**Glycine max Enoyl reductase (ER) domain-containing protein (LOC100811802) [A0A0R0KSS1]**

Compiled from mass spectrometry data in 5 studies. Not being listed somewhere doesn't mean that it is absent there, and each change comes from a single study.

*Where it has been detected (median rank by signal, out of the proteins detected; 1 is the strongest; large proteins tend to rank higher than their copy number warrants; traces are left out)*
• alternative protein food: no. 790 of 4300 (1 study)
• leaf: no. 760 of 1900 (3 studies, 400 to 1600)

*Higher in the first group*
• Tetranychus urticae infestation (21 days) vs not infested, in leaves of soybean plants (Glycine max): 10-fold (n=3)